**NADH dehydrogenase [ubiquinone] flavoprotein 1, mitochondrial (C09H10.3), Caenorhabditis elegans**

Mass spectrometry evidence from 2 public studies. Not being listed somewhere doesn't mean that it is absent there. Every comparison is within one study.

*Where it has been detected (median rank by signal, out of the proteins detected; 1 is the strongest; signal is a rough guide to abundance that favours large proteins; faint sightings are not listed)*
L4 larva [rank 800 of 6000 (1 study)]
whole body [rank 920 of 5800 (2 studies, 540 to 1300)]

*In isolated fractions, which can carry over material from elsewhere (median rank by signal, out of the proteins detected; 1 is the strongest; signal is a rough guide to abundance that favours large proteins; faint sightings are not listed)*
L4 larva, mitochondria [rank 620 of 5900 (1 study)]